**PC O-16:0_18:0**

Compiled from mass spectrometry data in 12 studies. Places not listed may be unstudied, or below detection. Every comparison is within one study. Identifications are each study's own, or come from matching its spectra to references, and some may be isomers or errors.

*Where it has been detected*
* cerebrum (Mus musculus)  2 studies
* tongue (Homo sapiens)  1 study
* blood plasma (Homo sapiens)  1 study
* temporal cortex (Brodmann area 38) (Homo sapiens)  1 study
* HT-1080 cells (Homo sapiens)  1 study
* brain (Mesocricetus auratus)  1 study
* embryonic fibroblasts (Mus musculus)  1 study
* heart ventricle (Mus musculus)  1 study
* blood plasma (Mus musculus)  1 study
* liver (Mus musculus)  1 study
* liver tumor (Mus musculus)  1 study
* spinal cord (Mus musculus)  1 study

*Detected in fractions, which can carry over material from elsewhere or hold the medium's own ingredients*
* skeletal muscle, mitochondria (Homo sapiens)  1 study
* frontal cortex, extracellular vesicles (Homo sapiens)  1 study
* kidney cortex, mitochondria (Rattus norvegicus)  1 study

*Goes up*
* alkylglycerol diet vs standard chow, in dilated cardiomyopathy — blood plasma of 26-week-old female mice — 2.7-fold (n=7)
* alkylglycerol diet vs standard chow, in non-transgenic mice — blood plasma of 26-week-old female mice — 2.4-fold (n=11)
* alkylglycerol diet vs standard chow, in dilated cardiomyopathy — blood plasma of 26-week-old male mice — 2.7-fold (n=8)
* alkylglycerol diet vs standard chow, in dilated cardiomyopathy — ventricles of 26-week-old female mice — 2.1-fold (n=7)
* alkylglycerol diet vs standard chow, in non-transgenic mice — ventricles of 26-week-old female mice — 3.3-fold (n=11)
* alkylglycerol diet vs standard chow, in dilated cardiomyopathy — ventricles of 26-week-old male mice — 2-fold (n=8)
* alkylglycerol diet vs standard chow, in non-transgenic mice — ventricles of 26-week-old male mice — 2.4-fold (n=7)